Homo sapiens Queuosine-tRNA galactosyltransferase (B3GNTL1)

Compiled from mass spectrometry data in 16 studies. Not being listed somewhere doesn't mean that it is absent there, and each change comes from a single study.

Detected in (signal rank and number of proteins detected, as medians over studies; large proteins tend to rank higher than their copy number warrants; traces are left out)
  A549 cells (Homo sapiens with Influenza A virus); #5200 of 8600 (1 study)
  HEK293T cells; #5300 of 8600 (2 studies, 3600 to 6900)
  Jurkat cells; #5300 of 7700 (1 study)
  HEK293 Flp-In cells; #5600 of 8400 (1 study)
  HEK293 cells; #6200 of 9800 (2 studies, 5200 to 7200)
  HCT116 cells; #7100 of 11000 (1 study)
  SK-MEL-28 cells; #7500 of 11000 (1 study)
  1321N1 cells; #7500 of 11000 (1 study)

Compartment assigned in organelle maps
  ribosome; SGBS adipocytes

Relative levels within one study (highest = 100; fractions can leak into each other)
  HCC38 cells 100, SUM149PT cells 80, HCC1143 cells 76, CAL-51 cells 69, down to HCC1419 cells 45
  MOLT-3 cells 100, A3 cells 94, NALL-1 cells 87, CCRF-CEM cells 82, down to NALM-6 cells 42

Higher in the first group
  human OCI-Ly18 diffuse large B cell lymphoma cells; EZH2 inhibitor vs DMSO: 1.5-fold (n=4)
  human SH-SY5Y neuroblastoma cells; differentiation for 10 days vs undifferentiated, wild type: 2-fold (n=3)

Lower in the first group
  human KOLF2.1J iPSCs differentiated into neurons in culture; day 3 of neuronal differentiation vs undifferentiated iPSCs: 2.2-fold (n=5)
  human SW620 colorectal adenocarcinoma cells; Pladienolide B (1.5 nM, 48 h) vs untreated: 1.3-fold (n=3)

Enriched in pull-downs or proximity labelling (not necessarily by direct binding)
  anti-His pull-downs from human HEK293T Flp-In T-REx cells after DSP cross-linking and digitonin lysis; AFG3L2-His pull-down vs cells without His-tagged bait: 2.2-fold (n=4)

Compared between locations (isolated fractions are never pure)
  Homo sapiens CD4+ T cells; nucleus vs cytosol, resting cells: 2.5-fold lower (n=3)
  Homo sapiens CD4+ T cells; membrane/organelle fraction vs cytosol, resting cells: 1.6-fold lower (n=3)